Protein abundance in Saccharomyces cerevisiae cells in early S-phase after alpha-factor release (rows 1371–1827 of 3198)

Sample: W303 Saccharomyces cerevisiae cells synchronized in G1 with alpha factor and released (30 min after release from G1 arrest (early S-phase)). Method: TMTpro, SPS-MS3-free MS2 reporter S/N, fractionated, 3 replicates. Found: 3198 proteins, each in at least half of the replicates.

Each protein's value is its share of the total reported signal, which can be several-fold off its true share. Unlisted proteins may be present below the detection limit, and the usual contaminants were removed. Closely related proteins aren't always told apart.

Uncharacterized protein YLL056C (YLL056C): 96 ppm; DNA-directed RNA polymerase II subunit RPB1 (RPO21): 96 ppm; Pre-mRNA-splicing factor CWC21 (CWC21): 96 ppm; CAAX prenyl protease 1 (STE24): 96 ppm; UPF0659 protein YMR090W (YMR090W): 95 ppm; Alpha,alpha-trehalose-phosphate synthase [UDP-forming] 56 kDa subunit (TPS1): 95 ppm; Protein phosphatase PP2A regulatory subunit A (TPD3): 95 ppm; Down-regulator of invasive growth 2 (DIG2): 94 ppm; Cysteine desulfurase, mitochondrial (NFS1): 93 ppm; Ribosome assembly 1 protein (RSA1): 93 ppm; Amidophosphoribosyltransferase (ADE4): 93 ppm; LAS seventeen-binding protein 3 (LSB3): 93 ppm; Enhancer of translation termination 1 (ETT1): 92 ppm; 26S proteasome complex subunit SEM1 (SEM1): 92 ppm.
Glutamate--tRNA ligase, mitochondrial (MSE1): 92 ppm; Uncharacterized protein YMR295C (YMR295C): 92 ppm; Alpha-1,2 mannosyltransferase KTR1 (KTR1): 92 ppm; Pre-mRNA-splicing factor RDS3 (RDS3): 92 ppm; Autophagy-related protein 8 (ATG8): 91 ppm; F-box protein YDR131C (YDR131C): 91 ppm; ADP-ribosylation factor-binding protein GGA2 (GGA2): 91 ppm; Splicing factor YJU2 (YJU2): 91 ppm; AP-1-like transcription factor YAP6 (YAP6): 91 ppm; Nuclear division defective protein 1 (NDD1): 91 ppm; Guanosine-diphosphatase (GDA1): 90 ppm; Inorganic pyrophosphatase, mitochondrial (PPA2): 90 ppm; Ankyrin repeat-containing protein YCR051W (YCR051W): 90 ppm; Peptidyl-tRNA hydrolase 2 (PTH2): 90 ppm.
Probable ATP-dependent permease (ADP1): 90 ppm; rRNA-processing protein FYV7 (FYV7): 90 ppm; Increased recombination centers protein 21 (IRC21): 90 ppm; D-lactate dehydrogenase [cytochrome] 1, mitochondrial (DLD1): 90 ppm; Uncharacterized protein YEL137C (YER137C): 90 ppm; Myosin light chain 2 (MLC2): 90 ppm; Small nuclear ribonucleoprotein G (SMX2): 90 ppm; NADPH-dependent methylglyoxal reductase GRE2 (GRE2): 90 ppm; UBX domain-containing protein 4 (UBX4): 89 ppm; Alpha-1,2-mannosyltransferase MNN2 (MNN2): 89 ppm; Large ribosomal subunit protein uL22m (MRPL22): 89 ppm; UDP-N-acetylglucosamine pyrophosphorylase (QRI1): 89 ppm; Protein TMA23 (TMA23): 89 ppm; mRNA-capping enzyme subunit beta (CET1): 89 ppm.
Asparagine synthetase [glutamine-hydrolyzing] 2 (ASN2): 88 ppm; Mitochondrial import receptor subunit TOM20 (TOM20): 88 ppm; Protein LSM12 (LSM12): 88 ppm; tRNA (uracil(54)-C(5))-methyltransferase (TRM2): 88 ppm; Protein ATC1/LIC4 (ATC1): 88 ppm; DNA-directed RNA polymerases I, II, and III subunit RPABC3 (RPB8): 88 ppm; Phosducin-like protein 2 (PLP2): 88 ppm; UBX domain-containing protein 7 (UBX7): 88 ppm; Protein DLS1 (DLS1): 87 ppm; Fork head protein homolog 2 (FKH2): 87 ppm; RNA polymerase II subunit A C-terminal domain phosphatase SSU72 (SSU72): 87 ppm; Translation initiation factor eIF2B subunit epsilon (GCD6): 87 ppm; Nucleosome assembly protein (NAP1): 87 ppm; Pheromone receptor transcription factor (MCM1): 87 ppm.
Myosin-5 (MYO5): 87 ppm; tRNA pseudouridine synthase 1 (PUS1): 87 ppm; Phosphatidylinositol transfer protein PDR16 (PDR16): 87 ppm; Epsin-4 (ENT4): 87 ppm; Vacuolar protein sorting-associated protein 29 (VPS29): 86 ppm; Small ribosomal subunit protein uS4B (RPS9B): 86 ppm; Transcriptional regulatory protein PHO23 (PHO23): 86 ppm; Protein SNQ2 (SNQ2): 86 ppm; Post-transcriptional regulator MKT1 (MKT1): 85 ppm; UPF0495 protein YPR010C-A (YPR010C-A): 85 ppm; 20S rRNA accumulation protein 4 (TSR4): 85 ppm; Laminarase-resistance protein LRE1 (LRE1): 85 ppm; Proteasome component ECM29 (ECM29): 84 ppm; Actin-related protein 2/3 complex subunit 2 (ARC35): 84 ppm.
TATA-box-binding protein (SPT15): 84 ppm; Aspartokinase (HOM3): 84 ppm; Saccharolysin (PRD1): 84 ppm; Chitin synthase 3 complex protein CSI2 (CSI2): 84 ppm; Ribosome biogenesis ATPase RIX7 (RIX7): 84 ppm; DNA repair protein RAD50 (RAD50): 83 ppm; Cytochrome c oxidase assembly protein COX14 (COX14): 83 ppm; Cell wall synthesis protein KRE9 (KRE9): 83 ppm; Citrate synthase, peroxisomal (CIT2): 83 ppm; Ribosomal RNA-processing protein 7 (RRP7): 83 ppm; D-3-phosphoglycerate dehydrogenase 2 (SER33): 83 ppm; Protein ASG7 (ASG7): 83 ppm; Uncharacterized protein YOR304C-A (YOR304C-A): 83 ppm; Flocculation suppression protein (SFL1): 83 ppm.
Barrierpepsin (BAR1): 83 ppm; Cytochrome c oxidase copper chaperone (COX17): 83 ppm; Zinc finger protein STP3 (STP3): 82 ppm; Ferrochelatase, mitochondrial (HEM15): 82 ppm; Holocytochrome-c1 synthase (CYT2): 82 ppm; Ribosome biogenesis protein TSR1 (TSR1): 82 ppm; Prolyl 3,4-dihydroxylase TPA1 (TPA1): 82 ppm; Putative oxidoreductase TDA3 (TDA3): 82 ppm; Protein BMH2 (BMH2): 82 ppm; Long-chain-fatty-acid--CoA ligase 4 (FAA4): 81 ppm; Protein PTI1 (PTI1): 81 ppm; Adenylosuccinate lyase (ADE13): 81 ppm; Transposon Ty1-MR1 Gag-Pol polyprotein (TY1B-MR1): 81 ppm; Retrograde regulation protein 1 (RTG1): 81 ppm.
Protein BCK2 (BCK2): 81 ppm; Serine/threonine-protein phosphatase T (PPT1): 81 ppm; Pre-mRNA-processing ATP-dependent RNA helicase PRP5 (PRP5): 81 ppm; ATP-dependent RNA helicase MAK5 (MAK5): 80 ppm; CRE-binding bZIP protein SKO1 (SKO1): 80 ppm; DNA-binding protein REB1 (REB1): 80 ppm; Ribosome biogenesis protein BRX1 (BRX1): 80 ppm; Sulfiredoxin (SRX1): 80 ppm; ATP-dependent RNA helicase HAS1 (HAS1): 80 ppm; Uncharacterized protein YDR391C (YDR391C): 79 ppm; High-affinity glucose transporter HXT2 (HXT2): 79 ppm; General amino-acid permease GAP1 (GAP1): 79 ppm; Probable kynurenine--oxoglutarate transaminase BNA3 (BNA3): 79 ppm; GTP-binding protein YPT32/YPT11 (YPT32): 79 ppm.
Uncharacterized protein YCR016W (YCR016W): 79 ppm; Methionine aminopeptidase 2 (MAP2): 79 ppm; Chromatin structure-remodeling complex protein RSC6 (RSC6): 79 ppm; Spindle pole component 29 (SPC29): 79 ppm; Transcriptional regulatory protein DEP1 (DEP1): 78 ppm; tRNA (guanine(9)-N1)-methyltransferase (TRM10): 78 ppm; Uncharacterized protein RSN1 (RSN1): 78 ppm; tRNA (guanine-N(7)-)-methyltransferase non-catalytic subunit TRM82 (TRM82): 78 ppm; ATP-dependent RNA helicase DRS1 (DRS1): 78 ppm; CDC48-associated ubiquitin-like/zinc finger protein 1 (CUZ1): 78 ppm; Ribosome biogenesis protein NSA1 (NSA1): 78 ppm; mRNA 3'-end-processing protein YTH1 (YTH1): 77 ppm; THO complex subunit MFT1 (MFT1): 77 ppm; Ribose-phosphate pyrophosphokinase 1 (PRS1): 77 ppm.
Homoserine kinase (THR1): 77 ppm; Protein SOP4 (SOP4): 77 ppm; Ribonuclease P protein subunit RPR2 (RPR2): 77 ppm; 2-deoxyglucose-6-phosphate phosphatase 2 (DOG2): 76 ppm; 26S proteasome regulatory subunit RPN5 (RPN5): 76 ppm; GTPase-interacting component 2 (GIC2): 76 ppm; 27S pre-rRNA (guanosine(2922)-2'-O)-methyltransferase (SPB1): 76 ppm; Protein SGT1 (SGT1): 76 ppm; Repression factor of MSEs protein 1 (RFM1): 76 ppm; Methylthioribose-1-phosphate isomerase (MRI1): 76 ppm; Cytochrome c1, heme protein, mitochondrial (CYT1): 76 ppm; GTP-binding protein YPT31/YPT8 (YPT31): 76 ppm; SMY2 homolog 2 (SYH1): 76 ppm; tRNA-dihydrouridine(20) synthase [NAD(P)+] (SMM1): 76 ppm.
Dolichyl-diphosphooligosaccharide--protein glycosyltransferase subunit WBP1 (WBP1): 75 ppm; ATP-dependent permease MDL2, mitochondrial (MDL2): 75 ppm; Eukaryotic translation initiation factor 6 (TIF6): 75 ppm; Protein SDS24 (SDS24): 75 ppm; 26S proteasome regulatory subunit RPN13 (RPN13): 75 ppm; Vacuolar protein sorting-associated protein 4 (VPS4): 75 ppm; Nuclear migration protein NUM1 (NUM1): 75 ppm; Increased recombination centers protein 22 (IRC22): 75 ppm; Rotenone-insensitive NADH-ubiquinone oxidoreductase, mitochondrial (NDI1): 74 ppm; 26S proteasome regulatory subunit RPN3 (RPN3): 74 ppm; Transcriptional regulatory protein SDS3 (SDS3): 74 ppm; Proteasome subunit beta type-4 (PRE1): 74 ppm; Protein phosphatase type 2A regulatory subunit RTS3 (RTS3): 74 ppm; NADPH-dependent 1-acyldihydroxyacetone phosphate reductase (AYR1): 74 ppm.
4-aminobutyrate aminotransferase (UGA1): 74 ppm; DNA-directed RNA polymerase III subunit RPC10 (RPC11): 74 ppm; Ribonucleases P/MRP protein subunit POP6 (POP6): 73 ppm; Protein PCF11 (PCF11): 73 ppm; Very-long-chain enoyl-CoA reductase (TSC13): 73 ppm; Uncharacterized protein YJR107C-A (YJR107C-A): 73 ppm; mRNA export factor GLE2 (GLE2): 73 ppm; Cytoplasmic 60S subunit biogenesis factor REH1 (REH1): 73 ppm; Presequence protease, mitochondrial (CYM1): 73 ppm; Ribose-phosphate pyrophosphokinase 4 (PRS4): 73 ppm; Glutathione S-transferase 1 (GTT1): 73 ppm; SED5-binding protein 2 (SFB2): 73 ppm; Sideroflexin FSF1 (FSF1): 73 ppm; Small ribosomal subunit protein mS27 (MRP13): 72 ppm.
SAGA complex/transcription factor TFIID complex subunit TAF5 (TAF5): 72 ppm; Aspartic proteinase MKC7 (MKC7): 72 ppm; DASH complex subunit DAM1 (DAM1): 72 ppm; Topoisomerase I damage affected protein 11 (TDA11): 72 ppm; Uncharacterized protein YBL081W (YBL081W): 72 ppm; DNA replication licensing factor MCM3 (MCM3): 72 ppm; DASH complex subunit DAD2 (DAD2): 72 ppm; Pre-mRNA-splicing factor SPP2 (SPP2): 72 ppm; Endonuclease NBR9 (NBR9): 72 ppm; Citrate/oxoglutarate carrier protein (YHM2): 72 ppm; ATP-dependent helicase FUN30 (FUN30): 71 ppm; Ribonuclease MRP protein subunit SNM1 (SNM1): 71 ppm; 3-hydroxy-3-methylglutaryl-coenzyme A reductase 1 (HMG1): 71 ppm; Spindle pole body-associated protein VIK1 (VIK1): 71 ppm.
GPN-loop GTPase 1 (NPA3): 71 ppm; Epsin-5 (ENT5): 71 ppm; Proteasome subunit beta type-5 (PRE2): 70 ppm; Putative transcriptional activator MSA2 (MSA2): 70 ppm; tRNA (guanine(26)-N(2))-dimethyltransferase, mitochondrial (TRM1): 70 ppm; Transcription initiation factor IIF subunit beta (TFG2): 70 ppm; Vacuolar protein sorting-associated protein 21 (VPS21): 70 ppm; Dolichyl-phosphate-mannose--protein mannosyltransferase 1 (PMT1): 70 ppm; L-asparaginase 1 (ASP1): 69 ppm; 2-dehydropantoate 2-reductase (PAN5): 69 ppm; 66 kDa U4/U6.U5 small nuclear ribonucleoprotein component (SNU66): 69 ppm; Calcium/calmodulin-dependent protein kinase II (CMK2): 69 ppm; Protein SPP41 (SPP41): 69 ppm; Large ribosomal subunit protein eL22B (RPL22B): 69 ppm.
Actin cytoskeleton-regulatory complex protein END3 (END3): 69 ppm; Haze protective factor 1 (HPF1): 69 ppm; DNA polymerase delta subunit 3 (POL32): 69 ppm; NADPH--cytochrome P450 reductase (NCP1): 68 ppm; Proteasome subunit beta type-7 (PRE4): 68 ppm; Factor-induced gene 1 protein (FIG1): 68 ppm; Adenylosuccinate synthetase (ADE12): 68 ppm; Protein RFS1 (RFS1): 68 ppm; Actin-related protein 2 (ARP2): 68 ppm; Nuclear fusion protein FUS1 (FUS1): 68 ppm; Probable transcription factor HMS1 (HMS1): 68 ppm; D-arabinono-1,4-lactone oxidase (ALO1): 68 ppm; Protein SDA1 (SDA1): 67 ppm; Small ribosomal subunit protein mS43 (MRP1): 67 ppm.
Anaphase-promoting complex subunit MND2 (MND2): 67 ppm; Serine/threonine-protein kinase PTK2/STK2 (PTK2): 67 ppm; Chitin synthase 3 (CHS3): 67 ppm; Transcriptional regulatory protein RXT2 (RXT2): 67 ppm; NAD-capped RNA hydrolase NPY1 (NPY1): 67 ppm; Phosphoacetylglucosamine mutase (PCM1): 67 ppm; Sulfite reductase [NADPH] flavoprotein component (MET10): 67 ppm; OTU domain-containing protein 2 (OTU2): 66 ppm; Small ribosomal subunit protein bS6m (MRP17): 66 ppm; Nuclear protein localization protein 4 (NPL4): 66 ppm; FACT complex subunit SPT16 (SPT16): 66 ppm; Transcription factor TFIIIB component B'' (BDP1): 66 ppm; Protein AIM2 (AIM2): 65 ppm; Leucine aminopeptidase 2 (LAP2): 65 ppm.
Protein OPY2 (OPY2): 65 ppm; Coenzyme A biosynthesis protein 3 (CAB3): 65 ppm; D-2-hydroxyglutarate--pyruvate transhydrogenase DLD2 (DLD2): 65 ppm; Mitofissin (ATG44): 65 ppm; Beta-glucan synthesis-associated protein KRE6 (KRE6): 65 ppm; MICOS subunit MIC26 (MIC26): 65 ppm; Uncharacterized protein YMR178W (YMR178W): 65 ppm; Prenylated Rab acceptor 1 (YIP3): 65 ppm; Mitotic spindle-associated protein SHE1 (SHE1): 65 ppm; DNA-directed RNA polymerase II subunit RPB9 (RPB9): 65 ppm; G1-specific transcriptional repressor WHI5 (WHI5): 65 ppm; Sec sixty-one protein homolog (SSH1): 65 ppm; DASH complex subunit ASK1 (ASK1): 65 ppm; Phosphoglucomutase 1 (PGM1): 64 ppm.
Cytosolic neutral trehalase (NTH1): 64 ppm; Ribosome assembly protein 4 (RSA4): 64 ppm; DNA-binding protein RAP1 (RAP1): 64 ppm; Replication factor C subunit 1 (RFC1): 64 ppm; Protein SPA2 (SPA2): 63 ppm; Uncharacterized protein YML108W (YML108W): 63 ppm; F-actin-capping protein subunit beta (CAP2): 63 ppm; U3 small nucleolar RNA-associated protein 18 (UTP18): 63 ppm; Phosphoglucomutase 2 (PGM2): 63 ppm; Mitochondrial intermembrane space cysteine motif-containing protein MIX14 (MIX14): 63 ppm; Small ribosomal subunit protein eS21B (RPS21B): 63 ppm; 23 kDa U4/U6.U5 small nuclear ribonucleoprotein component (SNU23): 63 ppm; Casein kinase I homolog 2 (YCK2): 63 ppm; Uncharacterized protein YBR071W (YBR071W): 63 ppm.
General transcriptional corepressor CYC8 (CYC8): 63 ppm; Dipeptidyl aminopeptidase B (DAP2): 62 ppm; Fumarate reductase 2 (OSM1): 62 ppm; Pre-mRNA-splicing factor SPP381 (SPP381): 62 ppm; Branchpoint-bridging protein (MSL5): 62 ppm; Protein CASP (COY1): 62 ppm; Probable dolichyl-phosphate-mannose--protein mannosyltransferase 7 (PMT7): 62 ppm; AP-1-like transcription factor YAP7 (YAP7): 62 ppm; Large ribosomal subunit protein uL14m (MRPL38): 62 ppm; GTP-binding protein RHO3 (RHO3): 62 ppm; Ras-like protein 1 (RAS1): 62 ppm; ATP-dependent RNA helicase DHH1 (DHH1): 62 ppm; Glutaredoxin-like protein YDR286C (YDR286C): 62 ppm; RNA-binding protein VTS1 (VTS1): 61 ppm.
Signal recognition particle subunit SRP72 (SRP72): 61 ppm; Midasin (MDN1): 61 ppm; NAP1-binding protein 2 (NBP2): 61 ppm; U2 small nuclear ribonucleoprotein A' (LEA1): 61 ppm; Probable 26S proteasome regulatory subunit p28 (NAS6): 61 ppm; Protein SCM3 (SCM3): 61 ppm; Zinc finger chaperone ZPR1 (ZPR1): 61 ppm; Nascent polypeptide-associated complex subunit beta-2 (BTT1): 61 ppm; Histone acetyltransferase type B subunit 2 (HAT2): 61 ppm; Large ribosomal subunit protein mL38 (MRPL35): 61 ppm; Ingression protein 1 (INN1): 60 ppm; Putative magnesium-dependent phosphatase YER134C (YER134C): 60 ppm; Homocitrate synthase, cytosolic isozyme (LYS20): 60 ppm; Chromatin modification-related protein EAF1 (EAF1): 60 ppm.
Ribosome biogenesis protein UTP30 (UTP30): 60 ppm; NEDD8-like protein RUB1 (RUB1): 60 ppm; Homeostatic regulator of DAG (CRM2): 60 ppm; Transcriptional activator POG1 (POG1): 60 ppm; Exosome complex component MTR3 (MTR3): 60 ppm; Mediator of RNA polymerase II transcription subunit 15 (GAL11): 60 ppm; tRNA (guanine(37)-N(1))-methyltransferase (TRM5): 60 ppm; Coatomer subunit alpha (COP1): 59 ppm; Protein GCN20 (GCN20): 59 ppm; Sulfite reductase [NADPH] subunit beta (MET5): 59 ppm; Protein WHI3 (WHI3): 59 ppm; Endoplasmic reticulum transmembrane protein 3 (YET3): 59 ppm; ER export of PMA1 protein 1 (EXP1): 59 ppm; SAGA complex subunit NGG1 (NGG1): 59 ppm.
Protein PEA2 (PEA2): 59 ppm; Golgi SNAP receptor complex member 1 (GOS1): 59 ppm; Trehalose-phosphatase (TPS2): 59 ppm; Serine/threonine-protein kinase HRK1 (HRK1): 59 ppm; Uncharacterized transporter ESBP6 (ESBP6): 59 ppm; Anaphase-promoting complex subunit SWM1 (SWM1): 59 ppm; Guanine nucleotide-binding protein alpha-1 subunit (GPA1): 59 ppm; Factor interacting with REF2 (FIR1): 58 ppm; Putative glucokinase-2 (EMI2): 58 ppm; Protein PAM1 (PAM1): 58 ppm; Protein AIR1 (AIR1): 58 ppm; Deadenylation-dependent mRNA-decapping factor PAT1 (PAT1): 58 ppm; Valine/tyrosine/tryptophan amino-acid permease 1 (TAT1): 58 ppm; U3 small nucleolar RNA-associated protein 22 (UTP22): 58 ppm.
Nicotinamidase (PNC1): 57 ppm; ATP-dependent molecular chaperone HSP82 (HSP82): 57 ppm; Isopentenyl-diphosphate delta-isomerase (IDI1): 57 ppm; Protein HIT1 (HIT1): 57 ppm; Small ribosomal subunit protein bS1m (MRP51): 57 ppm; Nuclear protein STH1/NPS1 (STH1): 57 ppm; ADP-ribose 1''-phosphate phosphatase (POA1): 57 ppm; Probable transcriptional regulatory protein HAH1 (YGR021W): 57 ppm; SWI/SNF global transcription activator complex subunit SWP82 (SWP82): 57 ppm; Tricalbin-2 (TCB2): 56 ppm; Pre-mRNA-splicing factor NTR2 (NTR2): 56 ppm; Protein disulfide-isomerase EUG1 (EUG1): 56 ppm; V-type proton ATPase subunit f (YPR170W-B): 56 ppm; mRNA transport regulator MTR2 (MTR2): 56 ppm.
Sporulation-specific protein 1 (SSP1): 56 ppm; SRP-independent targeting protein 2 (ENV10): 56 ppm; Low-affinity glucose transporter HXT4 (HXT4): 56 ppm; Small ribosomal subunit protein mS23 (RSM25): 56 ppm; Endoplasmic reticulum membrane protein complex subunit 10 (EMC10): 56 ppm; Cytochrome oxidase assembly factor 4 (COA4): 56 ppm; Protein SEY1 (SEY1): 55 ppm; A-factor-processing enzyme (STE23): 55 ppm; DnaJ-like protein 1 (DJP1): 55 ppm; Protein EMP47 (EMP47): 55 ppm; Elongation factor G, mitochondrial (MEF1): 55 ppm; Importin alpha re-exporter (CSE1): 55 ppm; Signal recognition particle subunit SRP68 (SRP68): 55 ppm; mRNA transport factor GFD1 (GFD1): 54 ppm.
Protein CBP3, mitochondrial (CBP3): 54 ppm; Chromatin structure-remodeling complex protein RSC8 (RSC8): 54 ppm; Threonylcarbamoyl-AMP synthase (SUA5): 54 ppm; DNA-directed RNA polymerase II subunit RPB2 (RPB2): 54 ppm; Suppressor protein SRP40 (SRP40): 54 ppm; Protein ECM5 (ECM5): 54 ppm; Mitochondrial import inner membrane translocase subunit TIM22 (TIM22): 54 ppm; Serine/threonine-protein kinase HAL5 (HAL5): 54 ppm; H/ACA ribonucleoprotein complex non-core subunit NAF1 (NAF1): 53 ppm; Inner kinetochore subunit MIF2 (MIF2): 53 ppm; C-22 sterol desaturase ERG5 (ERG5): 53 ppm; SAGA complex subunit SGF29 (SGF29): 53 ppm; Uncharacterized protein YKL023C-A (YKL023C-A): 53 ppm; Pre-rRNA-processing protein IPI3 (IPI3): 53 ppm.
26S proteasome regulatory subunit RPN7 (RPN7): 53 ppm; Glycylpeptide N-tetradecanoyltransferase (NMT1): 53 ppm; Transcription factor RLM1 (RLM1): 53 ppm; U3 small nucleolar RNA-associated protein 15 (UTP15): 53 ppm; DASH complex subunit HSK3 (HSK3): 53 ppm; TPR repeat-containing protein associated with Hsp90 (TAH1): 52 ppm; Probable oxidoreductase AIM17 (AIM17): 52 ppm; D-arabinose 1-dehydrogenase (ARA2): 52 ppm; Acetylornithine aminotransferase, mitochondrial (ARG8): 52 ppm; Aspartic proteinase 3 (YPS1): 52 ppm; Multisubstrate pseudouridine synthase 7 (PUS7): 52 ppm; Glycogen phosphorylase (GPH1): 52 ppm; Oxygen-dependent coproporphyrinogen-III oxidase (HEM13): 51 ppm; E3 ubiquitin-protein ligase TOM1 (TOM1): 51 ppm.
Regulatory protein SIR4 (SIR4): 51 ppm; Transcription elongation factor SPT4 (SPT4): 51 ppm; Mannan endo-1,6-alpha-mannosidase DFG5 (DFG5): 51 ppm; Biogenesis of lysosome-related organelles complex 1 subunit BLI1 (BLI1): 51 ppm; Tricalbin-1 (TCB1): 50 ppm; Pro-apoptotic serine protease NMA111 (NMA111): 50 ppm; Hexaprenyl pyrophosphate synthase, mitochondrial (COQ1): 50 ppm; Alanine aminotransferase, mitochondrial (ALT1): 50 ppm; V-type proton ATPase subunit e (VMA9): 50 ppm; Signaling mucin MSB2 (MSB2): 50 ppm; Profilin (PFY1): 50 ppm; Meiotic sister-chromatid recombination protein 6, mitochondrial (MSC6): 50 ppm; Tyrosine-protein phosphatase YVH1 (YVH1): 50 ppm; Transcription factor AZF1 (AZF1): 50 ppm.
Serine/arginine (SR)-type shuttling mRNA binding protein HRB1 (HRB1): 50 ppm; Ribonuclease H2 subunit A (RNH201): 50 ppm; Metal resistance protein YCF1 (YCF1): 50 ppm; Carbonic anhydrase (NCE103): 50 ppm; Regulator of Ty1 transposition protein 105 (RTT105): 50 ppm; Protein SST2 (SST2): 49 ppm; Plasma membrane-associated coenzyme Q6 reductase PGA3 (PGA3): 49 ppm; LSM complex subunit LSM2 (LSM2): 49 ppm; Vacuolar protein 8 (VAC8): 49 ppm; Mitogen-activated protein kinase FUS3 (FUS3): 49 ppm; Delta-aminolevulinic acid dehydratase (HEM2): 49 ppm; Pumilio homology domain family member 6 (PUF6): 49 ppm; Protein SGM1 (SGM1): 49 ppm; Filament protein FIN1 (FIN1): 49 ppm.
Calcineurin subunit B (CNB1): 49 ppm; Low-affinity glucose transporter HXT3 (HXT3): 49 ppm; Telomere length regulation protein TEL2 (TEL2): 49 ppm; Importin subunit beta-1 (KAP95): 49 ppm; tRNA acetyltransferase TAN1 (TAN1): 48 ppm; Serine/threonine-protein kinase YPK1 (YPK1): 48 ppm; Aspartyl aminopeptidase 4 (APE4): 48 ppm; Mediator of RNA polymerase II transcription subunit 21 (SRB7): 48 ppm; Adenine deaminase (AAH1): 48 ppm; Protein YSY6 (YSY6): 48 ppm; Uncharacterized oxidoreductase YIR035C (YIR035C): 48 ppm; ATP-dependent bile acid permease (YBT1): 48 ppm; Uncharacterized protein YML037C (YML037C): 48 ppm; Copper transport protein CTR1 (CTR1): 48 ppm.
Very-long-chain 3-oxoacyl-CoA reductase (IFA38): 48 ppm; Frataxin homolog, mitochondrial (YFH1): 47 ppm; Vacuolar-sorting protein BRO1 (BRO1): 47 ppm; FACT complex subunit POB3 (POB3): 47 ppm; RNA-binding suppressor of PAS kinase protein 1 (RBS1): 47 ppm; Bud site selection protein 27 (BUD27): 47 ppm; Protein kinase MCK1 (MCK1): 47 ppm; Translation machinery-associated protein 10 (TMA10): 47 ppm; Regulator of rDNA transcription protein 14 (RRT14): 47 ppm; Small nuclear ribonucleoprotein F (SMX3): 47 ppm; Protein ECM19 (ECM19): 47 ppm; 4-hydroxy-4-methyl-2-oxoglutarate aldolase (YER010C): 47 ppm; Benzil reductase ((S)-benzoin forming) IRC24 (IRC24): 47 ppm; Protein SOF1 (SOF1): 47 ppm.
ER membrane protein complex subunit 4 (EMC4): 47 ppm; ATP-dependent rRNA helicase RRP3 (RRP3): 46 ppm; Tubulin-specific chaperone B (ALF1): 46 ppm; Alpha-1,2-mannosyltransferase MNN5 (MNN5): 46 ppm; Pheromone-regulated membrane protein 5 (PRM5): 46 ppm; Proteasome chaperone 1 (PBA1): 46 ppm; Lysophospholipase 2 (PLB2): 46 ppm; Ribose-phosphate pyrophosphokinase 5 (PRS5): 46 ppm; Glutathione synthetase GSH2 (GSH2): 46 ppm; Phosphatidylinositol 4-phosphate 5-kinase MSS4 (MSS4): 46 ppm; Probable GTPase-activating protein GYL1 (GYL1): 46 ppm; Exportin-1 (CRM1): 46 ppm; CDC25-like phosphatase YCH1 (YCH1): 45 ppm; Clathrin coat assembly protein AP180A (YAP1801): 45 ppm.
2-isopropylmalate synthase 2, mitochondrial (LEU9): 45 ppm; Transcription activator MSS11 (MSS11): 45 ppm; 60S ribosomal export protein NMD3 (NMD3): 45 ppm; Enhancer of mRNA-decapping protein 3 (EDC3): 45 ppm; Target of rapamycin complex 2 subunit AVO1 (AVO1): 45 ppm; General control transcription factor GCN4 (GCN4): 45 ppm; Mitochondrial import inner membrane translocase subunit TIM54 (TIM54): 45 ppm; Putative alanyl-tRNA editing protein alaX (YNL040W): 44 ppm; DASH complex subunit SPC34 (SPC34): 44 ppm; ER-derived vesicles protein ERV46 (ERV46): 44 ppm; RNA polymerase-associated protein RTF1 (RTF1): 44 ppm; Myb-like DNA-binding protein BAS1 (BAS1): 44 ppm; 6-phosphogluconolactonase-like protein 1 (SOL1): 44 ppm; Protein disulfide isomerase MPD2 (MPD2): 44 ppm.
UPF0674 endoplasmic reticulum membrane protein YNR021W (YNR021W): 44 ppm; FAS1 domain-containing protein YDR262W (YDR262W): 44 ppm; Proteasome activator BLM10 (BLM10): 44 ppm; 1-(5-phosphoribosyl)-5-[(5-phosphoribosylamino)methylideneamino] imidazole-4-carboxamide isomerase (HIS6): 44 ppm; Inner kinetochore subunit MHF1 (MHF1): 44 ppm; 60S ribosome subunit biogenesis protein NOP8 (NOP8): 44 ppm; DNA-directed RNA polymerase II subunit RPB4 (RPB4): 44 ppm; Protein DSS4 (DSS4): 43 ppm; 1-acyl-sn-glycerol-3-phosphate acyltransferase (SLC1): 43 ppm.